## Polar metabolites in PTEN/TP53/CDKN2A/CDKN2B-knockout versus wild-type human brain organoids at four months

Human iPSCs carrying CRISPR knockouts of PTEN, TP53, CDKN2A and CDKN2B were grown into brain organoids alongside organoids from the unedited parent line. Loss of the CDKN2A/B cell-cycle inhibitors is among the most frequent events in glioblastoma. After four months, whole-organoid polar metabolites were profiled by HILIC LC-MS in positive mode.

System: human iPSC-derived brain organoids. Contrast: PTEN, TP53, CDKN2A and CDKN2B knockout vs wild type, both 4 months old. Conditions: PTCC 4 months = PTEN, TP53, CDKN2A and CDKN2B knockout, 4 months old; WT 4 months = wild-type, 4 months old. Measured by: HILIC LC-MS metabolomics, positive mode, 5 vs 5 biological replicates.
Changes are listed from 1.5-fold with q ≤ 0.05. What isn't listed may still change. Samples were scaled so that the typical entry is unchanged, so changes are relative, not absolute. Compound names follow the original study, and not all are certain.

Of 39 compounds tested, 5 were higher and 7 lower in “PTCC 4 months” than in “WT 4 months”.

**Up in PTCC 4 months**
• CDP-choline	8.7×, 5/5 agree
• Guanine	2.5×, 5/5 agree
• CMP	2.4×, 5/5 agree
• Isoleucine	2.2×, 5/5 agree
• Cytidine	1.8×, 5/5 agree

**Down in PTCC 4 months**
• Betaine	3.3×, 5/5 agree
• 4-Hydroxyproline	2.4×, 5/5 agree
• ATP	2.4×, 5/5 agree
• NADH	2.4×, 5/5 agree
• ADP	2.2×, 5/5 agree
• Taurine	2.1×, 5/5 agree
• NAD+	2.1×, 5/5 agree

CDP-choline shows the largest increase, accompanied by CMP, which is released when CDP-choline is used in phospholipid synthesis, and cytidine. NAD+, NADH, ATP and ADP are lower in the mutant organoids, as are betaine and 4-hydroxyproline.